Pseudomonas putida ptxB Phosphonate transport system-binding protein

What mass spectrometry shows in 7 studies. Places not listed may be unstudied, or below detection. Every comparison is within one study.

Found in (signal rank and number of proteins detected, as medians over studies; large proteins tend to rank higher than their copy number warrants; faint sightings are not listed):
cultured cells [no. 620 of 2100 (7 studies, 220 to 800)]

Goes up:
CRISPRi PP_0812+PP_0813 vs control strain, in Pseudomonas putida KT2440 CRISPRi strains engineered for isoprenol production: 2.1-fold (n=3)
CRISPRi PP_0813+PP_0814+PP_0815 vs control strain, in Pseudomonas putida KT2440 CRISPRi strains engineered for isoprenol production: 1.8-fold (n=3)

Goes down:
p-coumarate added to D-alanine and L-malate vs D-alanine and L-malate alone, in engineered Pseudomonas putida KT2440 strain grown in M9 minimal medium: 4-fold (n=3)
isoprenol vs no isoprenol, in Pseudomonas putida KT2440 strain HGL0640 cultured in M9 glucose medium: 1.6-fold (n=3)